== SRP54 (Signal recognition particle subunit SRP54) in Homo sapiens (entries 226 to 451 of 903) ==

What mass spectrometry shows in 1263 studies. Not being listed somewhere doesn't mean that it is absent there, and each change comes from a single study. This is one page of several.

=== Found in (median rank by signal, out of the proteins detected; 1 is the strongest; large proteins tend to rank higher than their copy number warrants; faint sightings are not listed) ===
- HUVEC	#1200 of 6300 (6 studies, 620 to 2500)
- 451Lu cells	#950 of 4000 (1 study)
- HEL92.1.7 cells	#1200 of 5800 (1 study)
- pheochromocytoma cells	#910 of 3600 (1 study)
- MKL-1 cells (Homo sapiens with Merkel cell polyomavirus)	#950 of 3900 (1 study)
- OCI-AML2 cells	#1200 of 6100 (1 study)
- HEK293T cells	#1100 of 5100 (48 studies, middle half 870 to 1300)
- RPE1 cells	#840 of 3000 (5 studies, 660 to 1100)
- gingival fibroblasts (Homo sapiens with Human alphaherpesvirus 1)	#1100 of 5200 (1 study)
- NCI-H2030 cells	#1100 of 5600 (2 studies, 1100 to 1200)
- H9 embryonic stem cells	#1000 of 4600 (1 study)
- MDA-MB-231 cells	#1000 of 4500 (37 studies, middle half 790 to 1300)
- organotypic epidermis	#1300 of 6700 (1 study)
- LN-229 cells	#820 of 2900 (1 study)
- SH-SY5Y cells	#1300 of 7100 (15 studies, middle half 880 to 1500)
- MM6 cells	#1200 of 5900 (1 study)
- induced hepatocytes	#1200 of 5900 (1 study)
- liver sinusoidal endothelial cells	#1300 of 6800 (1 study)
- SGBS preadipocytes	#800 of 2600 (1 study)
- Calu-3 cells	#1300 of 7400 (2 studies, 1300 to 1400)
- HCT116 cells	#1100 of 5300 (33 studies, middle half 930 to 1600)
- C-28/I2 cells	#970 of 3800 (1 study)
- HPAC cells	#1000 of 4300 (2 studies, 590 to 1500)
- HBEC3-KT cells	#1100 of 4600 (1 study)
- double-positive cells	#1200 of 5800 (1 study)
- U2OS cells	#1100 of 5000 (19 studies, middle half 770 to 1400)
- pancreatic neuroendocrine neoplasm	#1300 of 7000 (1 study)
- iPSC-derived cardiomyocyte differentiation culture	#1000 of 4400 (1 study)
- renal proximal tubular epithelial cells (Homo sapiens with BK polyomavirus)	#1400 of 7500 (1 study)
- CD8+ CAR-T cells	#1300 of 6400 (1 study)
- PC-3 and PC-3M cells	#810 of 2600 (1 study)
- HepG2 cells	#1200 of 5800 (21 studies, middle half 1100 to 1400)
- Huh7 cells (Homo sapiens with Severe acute respiratory syndrome coronavirus 2)	#1200 of 5900 (2 studies, 970 to 1500)
- Calu-3 cells (Homo sapiens with Severe acute respiratory syndrome coronavirus 2)	#1400 of 7400 (4 studies, 420 to 1500)
- HT-29 cells	#1400 of 7500 (5 studies, 820 to 2100)
- skin organoid epidermis	#1300 of 7100 (1 study)
- HaCaT cells	#1200 of 5800 (5 studies, 690 to 1400)
- SK-MEL-28 cells	#1300 of 7000 (2 studies, 1200 to 1500)
- differentiated neurons	#910 of 3200 (1 study)
- PL-21 cells	#1200 of 5700 (1 study)
- THP-1 macrophages	#1100 of 4800 (8 studies, middle half 1000 to 1600)
- neuroepithelial stem cells	#920 of 3200 (1 study)
- iPSC-derived dopaminergic neurons	#1500 of 8800 (1 study)
- iPSC-derived retinal pigment epithelium	#1400 of 7600 (1 study)
- olfactory neuroepithelial cells	#880 of 2900 (1 study)
- SIG-M5 cells	#1200 of 5800 (1 study)
- trophectoderm stem cells	#890 of 3000 (1 study)
- CD34+ hematopoietic stem/progenitor cells	#1400 of 7000 (1 study)
- differentiated neural progenitor cells	#1300 of 5900 (1 study)
- U937 cells	#1200 of 5400 (6 studies, 750 to 2000)
- ERα-CALUX cells	#1100 of 4700 (1 study)
- renal proximal tubular epithelial cells	#1400 of 7500 (1 study)
- K562 cells	#1300 of 5900 (23 studies, middle half 960 to 1500)
- urothelial tumor cells	#1000 of 3700 (1 study)
- KM12C cells	#1300 of 6800 (1 study)
- A431/CCKBR cells	#980 of 3500 (1 study)
- peripheral blood leukemia cells	#1200 of 5600 (3 studies, 1100 to 1400)
- SEM cells	#1500 of 8100 (1 study)
- NT2 cells	#1300 of 6100 (2 studies, 1100 to 1500)
- RD cells	#1400 of 7700 (2 studies, 1400 to 1500)
- coronary artery smooth muscle cells	#990 of 3600 (2 studies, 840 to 1100)
- hTERT RPE-1 cells	#1400 of 7100 (3 studies, 530 to 1800)
- T24 cells	#1100 of 4400 (4 studies, 400 to 1400)
- pancreatic tumor	#1400 of 7600 (3 studies, 760 to 1800)
- A375R cells	#1200 of 5600 (1 study)
- neurons	#1300 of 5800 (1 study)
- HUVEC-CS cells	#1300 of 5900 (1 study)
- iPSC-derived midbrain dopaminergic neurons	#1400 of 6800 (2 studies, 1300 to 1400)
- KG-1 cells	#1300 of 6000 (1 study)
- liver spheroids	#1300 of 5900 (1 study)
- MelJuSo cells	#1200 of 5000 (2 studies)
- neuroblastoma cells	#1000 of 3800 (1 study)
- HK-2 cells (Homo sapiens with Severe acute respiratory syndrome coronavirus 2)	#1100 of 4300 (1 study)
- SK-N-SH cells (Homo sapiens with Severe acute respiratory syndrome coronavirus 2)	#1100 of 4600 (1 study)
- U251 cells	#1200 of 5400 (3 studies, 840 to 1900)
- OVCAR-8 cells	#1300 of 6000 (3 studies, 970 to 1400)
- SK-OV-3 cells	#1100 of 4400 (4 studies, 720 to 1800)
- QH cells	#1000 of 3500 (1 study)
- T-REx-293 cells	#1400 of 7100 (2 studies, 890 to 2000)
- neural stem cells	#1600 of 8400 (2 studies, 1500 to 1600)
- synovial fibroblasts	#1300 of 6000 (1 study)
- cardiac organoids	#1200 of 5200 (2 studies, 750 to 1700)
- ML-2 cells	#1300 of 5800 (1 study)
- PNT1A cells	#1200 of 5300 (1 study)
- TIG-3 cells	#1400 of 6700 (1 study)
- NCI-H23 cells	#1300 of 6100 (2 studies, 900 to 1800)
- iPS cells	#990 of 3400 (5 studies, 880 to 1600)
- iPSC-derived podocytes	#1000 of 3400 (1 study)
- JeKo-1 cells	#1300 of 5500 (1 study)
- KG-1a cells	#1300 of 6000 (1 study)
- NCI-H838 cells	#960 of 3100 (1 study)
- glioblastoma stem cells	#930 of 2900 (2 studies, 930 to 940)
- peripheral blood AML blasts	#1300 of 5500 (1 study)
- A549 cells (Homo sapiens with Influenza B virus)	#1300 of 5300 (1 study)
- HCC1937 cells	#1100 of 4100 (1 study)
- bronchial epithelial cells	#1100 of 3700 (3 studies, 430 to 1600)
- DLD-1 cells	#1100 of 4200 (8 studies, middle half 880 to 1400)
- PEO1 cells	#1400 of 6300 (1 study)
- AC16 cells (Homo sapiens with Severe acute respiratory syndrome coronavirus 2)	#1100 of 4400 (1 study)
- CD4+ T cells	#1300 of 5200 (4 studies, 940 to 1600)
- colon cancer cells	#1400 of 6100 (1 study)
- MCF10A cells	#1300 of 5600 (9 studies, middle half 1100 to 1600)
- iPSC-derived cortical neurons	#1300 of 5500 (2 studies, 800 to 1800)
- HFE145 cells	#860 of 2400 (1 study)
- testis	#1300 of 5700 (1 study)
- cartilage chondrocytes	#980 of 3100 (1 study)
- pancreatic islets	#1200 of 4700 (3 studies, 590 to 1400)
- MM.1S cells	#1300 of 5600 (8 studies, middle half 1100 to 1700)
- ARPE-19 cells	#1400 of 6600 (2 studies, 960 to 1900)
- conventional CD4+ T cells	#970 of 3000 (1 study)
- cerebral organoids	#1300 of 5400 (9 studies, middle half 1200 to 1400)
- iPSC-derived cardiomyocytes	#1400 of 6000 (7 studies, 530 to 2100)
- IMR-90 cells	#1500 of 7500 (1 study)
- skin fibroblasts	#1100 of 4100 (9 studies, middle half 920 to 1400)
- THP-1 cells (Homo sapiens with Semliki Forest virus)	#1300 of 4900 (1 study)
- astrocytes (Homo sapiens with Severe acute respiratory syndrome coronavirus 2)	#1300 of 5600 (1 study)
- AML blasts	#1400 of 5800 (2 studies)
- OE33 cells	#1200 of 4600 (2 studies, 980 to 1400)
- H460 cells	#1200 of 4800 (2 studies, 1100 to 1300)
- KBM-7 cells	#1600 of 7500 (1 study)
- Huh1 cells	#1400 of 5900 (2 studies, 1300 to 1400)
- WI-38 cells	#900 of 2500 (1 study)
- VCaP cells	#1400 of 6300 (2 studies, 1100 to 1700)
- Mono-Mac-6 cells	#1400 of 6000 (1 study)
- urothelial tumoroids	#1100 of 3800 (1 study)
- iPSC-derived myoblasts	#1400 of 5700 (1 study)
- A549 cells (Homo sapiens with Severe acute respiratory syndrome coronavirus 2)	#1200 of 4100 (4 studies, 840 to 1600)
- iPSC-derived endothelial cells	#1500 of 6700 (1 study)
- RS4;11 cells	#1400 of 5800 (1 study)
- NCI-H1650 cells	#1100 of 3300 (1 study)
- prostate cancer cells	#1200 of 4500 (4 studies, 720 to 1700)
- umbilical vein endothelial cells	#1300 of 5400 (5 studies, 790 to 1900)
- H226 cells	#1000 of 3100 (1 study)
- RT-112 cells	#930 of 2600 (2 studies, 910 to 960)
- Mast97 cells	#1700 of 8700 (1 study)
- ChiPS4 cells	#1100 of 3900 (1 study)
- leukemic stem/progenitor cells	#1600 of 7800 (1 study)
- HL-60 cells	#1100 of 3800 (5 studies, 770 to 1400)
- astrocytes (Homo sapiens with Human immunodeficiency virus 1 with Severe acute respiratory syndrome coronavirus 2)	#1400 of 5600 (1 study)
- naive T cells	#1400 of 5400 (1 study)
- SCaBER cells	#1400 of 5400 (1 study)
- MIA PaCa-2 cells	#1300 of 5200 (11 studies, middle half 740 to 1400)
- Kasumi-1 cells	#1200 of 4200 (3 studies, 840 to 2000)
- regulatory T cells	#1000 of 3100 (1 study)
- iPSC-derived astrocytes	#1500 of 6800 (4 studies, 690 to 4300)
- KYSE-270 cells	#1700 of 8300 (1 study)
- adipose-derived stem cells	#1000 of 3100 (1 study)
- imBMEP-A cells	#1100 of 3500 (1 study)
- myoblasts (Homo sapiens with Zika virus)	#1100 of 3300 (1 study)
- H4 cells	#1400 of 5100 (1 study)
- HMy2.C1R cells	#1700 of 7700 (1 study)
- THP-1 cells	#1300 of 4800 (17 studies, middle half 1100 to 1500)
- stem cell-derived islets	#1300 of 4700 (1 study)
- stem cell-derived cardiomyocyte aggregates	#1200 of 4000 (1 study)
- OV231 cells	#1600 of 7200 (1 study)
- lung	#1400 of 5300 (6 studies, 680 to 2200)
- lung tumor	#1300 of 4700 (5 studies, 740 to 1800)
- enteroids	#1500 of 6300 (1 study)
- ovarian tumor	#1600 of 7300 (3 studies, 800 to 1700)
- MAST109 cells	#1800 of 8700 (1 study)
- SK-BR-3 cells	#1400 of 5600 (3 studies, 910 to 3400)
- memory T cells	#1400 of 5500 (1 study)
- brain microvascular endothelial cells	#1300 of 4900 (5 studies, 1300 to 2800)
- blastocyst	#1500 of 5800 (1 study)
- JHOC-5 cells	#1600 of 6900 (2 studies, 1300 to 1800)
- UPMD2 cells	#1100 of 3200 (1 study)
- MDA-MB-415 cells	#1200 of 4000 (1 study)
- intestinal epithelial cell monolayers	#1400 of 5500 (1 study)
- KCNR cells	#1800 of 8700 (1 study)
- SNU-387 cells	#1500 of 6300 (2 studies, 1400 to 1600)
- HFF-1 cells (Homo sapiens with Monkeypox virus)	#1100 of 3000 (1 study)
- CD4+CCR6+ T cells	#1400 of 5000 (1 study)
- CD3+ T cells	#1100 of 3100 (1 study)
- T cells	#1200 of 3700 (7 studies, 860 to 1400)
- SK-N-BE(2)-C cells	#1300 of 4700 (1 study)
- DU145 cells	#1500 of 6200 (2 studies, 910 to 2200)
- iPSC-derived microglia	#1400 of 4800 (4 studies, 1000 to 1500)
- MDA-MB-468 cells	#1500 of 5600 (5 studies, 430 to 2000)
- bone marrow mesenchymal progenitor cells	#1200 of 3500 (1 study)
- HFF-1 cells	#1300 of 4700 (4 studies, 1200 to 1700)
- Huh7 cells	#1700 of 7200 (11 studies, middle half 1400 to 1800)
- lentoid bodies	#1800 of 8700 (1 study)
- RERF-LC-KJ cells	#1100 of 3300 (1 study)
- epidermis of skin equivalent	#1200 of 3700 (1 study)
- induced neurons	#1500 of 5900 (5 studies, 950 to 1900)
- CD34+ bone marrow cells	#1300 of 4100 (1 study)
- dermal fibroblasts	#1500 of 5300 (10 studies, middle half 990 to 1700)
- BEAS-2B cells	#1400 of 5100 (2 studies, 1200 to 1600)
- QBI-293 cells	#1700 of 7000 (1 study)
- EBC-1 cells	#1700 of 7100 (1 study)
- HAP1 cells	#1700 of 7000 (12 studies, middle half 890 to 2000)
- placenta	#800 of 1600 (1 study)
- bile duct	#1400 of 4600 (1 study)
- AC16 cells	#1600 of 6500 (2 studies, 1500 to 1800)
- UM-UC-3 cells	#1300 of 4100 (2 studies, 890 to 1700)
- prefrontal cortex	#1900 of 8500 (1 study)
- OMM2.5 cells	#1200 of 3400 (1 study)
- hematopoietic stem cells	#1200 of 3500 (1 study)
- bronchial epithelial cells (Homo sapiens with Severe acute respiratory syndrome coronavirus 2)	#1500 of 5400 (1 study)
- MCF7-TR cells	#730 of 1300 (1 study)
- keratinocytes	#1300 of 4100 (6 studies, 1100 to 2100)
- H1944 cells	#1100 of 2700 (1 study)
- iPSC-derived neurons	#1700 of 6800 (6 studies, 960 to 3100)
- CD8+ T cell clones	#1100 of 2800 (1 study)
- DKFZ-BT66 cells	#1600 of 5700 (1 study)
- diffuse intrinsic pontine glioma cells	#1200 of 3300 (1 study)
- myoblasts	#1100 of 2700 (2 studies, 980 to 1100)
- AsPC-1 cells	#1300 of 4000 (3 studies, 600 to 1500)
- SW480 cells	#1700 of 6700 (8 studies, middle half 1100 to 1900)
- bone marrow reticulocytes	#860 of 1700 (1 study)
- MO3.13 cells	#1000 of 2400 (2 studies)
- Tig120 fibroblasts	#1200 of 3500 (1 study)
- mobilized peripheral blood CD34+ cells	#1900 of 8300 (1 study)
- pluripotent stem cell-derived neurons	#1300 of 4100 (1 study)
- MNT-1 cells	#1600 of 5800 (2 studies, 990 to 2200)
- prostate cancer organoids	#1700 of 7100 (1 study)
- 22Rv1 cells	#1500 of 5200 (7 studies, 900 to 2400)
- Huh7 xenograft tumor (Homo sapiens with Mus musculus)	#1400 of 4400 (1 study)
- NUGC-4 cells	#1000 of 2300 (1 study)
- MKN45 cells	#1000 of 2400 (1 study)
- microglia	#1800 of 7200 (1 study)
- BE(2)-C cells	#1500 of 5400 (2 studies, 1400 to 1700)
- bone marrow mesenchymal stromal cells	#1500 of 4800 (2 studies, 1000 to 1900)
- hepatic stellate cells	#1700 of 6400 (1 study)
- primary hepatocytes	#1600 of 5400 (2 studies, 1400 to 1700)
- UPMM2 cells	#1200 of 3000 (1 study)